Title: Schizosaccharomyces pombe ssc1 Iron-sulfur cluster biogenesis chaperone, mitochondrial

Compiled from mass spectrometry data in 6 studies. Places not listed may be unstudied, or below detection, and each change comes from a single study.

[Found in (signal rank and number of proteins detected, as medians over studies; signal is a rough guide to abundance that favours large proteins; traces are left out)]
  cultured cells [#48 of 1800 (4 studies, 15 to 51)]

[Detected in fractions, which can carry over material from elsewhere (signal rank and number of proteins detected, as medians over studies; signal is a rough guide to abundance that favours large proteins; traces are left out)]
  cultured cells, culture medium [#110 of 2800 (1 study)]

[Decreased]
  Schizosaccharomyces pombe whole-cell lysates | phosphate-free medium for 12 h vs before starvation | 1.3×